## Homo sapiens RIMKLA – N-acetylaspartylglutamate synthase A [Q8IXN7]

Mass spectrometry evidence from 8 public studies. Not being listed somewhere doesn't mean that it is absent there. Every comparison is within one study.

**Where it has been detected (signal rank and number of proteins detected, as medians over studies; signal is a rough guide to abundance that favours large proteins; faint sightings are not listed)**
germinal vesicle oocytes; no. 2600 of 6000 (1 study)
substantia nigra; no. 2700 of 5200 (1 study)
NT2-D1 cells; no. 3000 of 4800 (1 study)
NCI-H660 cells; no. 4900 of 9500 (1 study)
PC-3 cells; no. 4900 of 9000 (1 study)
COR-L24 cells; no. 5900 of 8500 (1 study)

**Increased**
large cell neuroendocrine carcinoma vs adenocarcinoma — early-stage non-small cell lung cancer tumours — 3.2-fold (n=10)
PC3 prostate cancer cells vs benign RWPE-1 cells, both in MEM — human PC3 prostate cancer cells vs human RWPE-1 benign prostate epithelial cells — quantified only in PC3 (n=3)

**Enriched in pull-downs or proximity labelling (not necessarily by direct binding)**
N-terminally FLAG-HA-tagged FAM98B pull-down vs parental cells without construct — anti-FLAG pull-downs from human HEK Flp-In T-REx 293 cells — 2.1-fold (n=3)